## nadK (NAD kinase), Bacteroides thetaiotaomicron

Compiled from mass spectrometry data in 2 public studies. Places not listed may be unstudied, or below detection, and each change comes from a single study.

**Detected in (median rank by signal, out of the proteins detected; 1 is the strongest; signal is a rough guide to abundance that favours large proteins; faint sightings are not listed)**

cultured cells (Bacteroides thetaiotaomicron with Agathobacter rectalis); no. 750 of 2000 (1 study)
cultured cells; no. 790 of 2000 (1 study)

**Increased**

Bacteroides thetaiotaomicron VPI-5482 cultures in minimal medium; egg-white protein vs glucose as sole carbon source: 3x (n=3)
Bacteroides thetaiotaomicron VPI-5482 cultures in minimal medium; soy protein vs glucose as sole carbon source: 3x (n=3)